Title: Bos taurus SMYD1 – SET and MYND domain containing 1 [A0A3Q1LV38]

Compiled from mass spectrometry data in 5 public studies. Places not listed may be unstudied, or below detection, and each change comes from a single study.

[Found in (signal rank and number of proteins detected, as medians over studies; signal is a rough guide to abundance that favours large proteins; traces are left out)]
  longissimus thoracis muscle | rank 120 of 600 (1 study)
  skeletal muscle | rank 120 of 580 (2 studies, 100 to 140)

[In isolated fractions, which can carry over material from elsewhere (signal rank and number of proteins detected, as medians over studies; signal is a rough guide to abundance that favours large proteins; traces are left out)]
  heart, mitochondria | rank 970 of 3500 (1 study)

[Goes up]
  primary bovine myoblast lines derived from skeletal muscle and expanded in culture | conventional differentiation medium vs undifferentiated myoblasts in myoblast medium | 2.6× (n=2)